## Dnah7b – Dynein, axonemal, heavy chain 7B in Mus musculus [A0A087WPC9]

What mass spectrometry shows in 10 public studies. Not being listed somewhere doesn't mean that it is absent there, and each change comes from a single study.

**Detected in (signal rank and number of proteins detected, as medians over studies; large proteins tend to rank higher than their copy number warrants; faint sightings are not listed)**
gonadal white adipocytes	#490 of 7600 (1 study)
bloodstream-form parasites (Trypanosoma brucei brucei with Mus musculus)	#480 of 5300 (1 study)
RAW264.7 cells (Mus musculus with Streptococcus suis)	#910 of 2800 (1 study)
IMG microglial cells	#1900 of 8100 (1 study)
3T3-L1 adipocytes	#1000 of 2200 (1 study)
tendon	#1300 of 2300 (1 study)
rectus femoris muscle	#1500 of 2700 (1 study)
cancer-associated fibroblasts	#3500 of 5500 (1 study)
striatum	#5300 of 7800 (1 study)

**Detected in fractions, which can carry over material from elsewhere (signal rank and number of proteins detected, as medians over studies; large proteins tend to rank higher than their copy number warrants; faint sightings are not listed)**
gonadal white adipocytes, culture medium	#360 of 6900 (1 study)

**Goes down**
4F mini-oocytes (day 21) vs in vivo fully grown oocytes, in oocyte-like cells (mini-oocytes) induced in culture from mouse embryonic stem cells vs fully grown oocytes collected from ovaries of mice: 10× (n=3)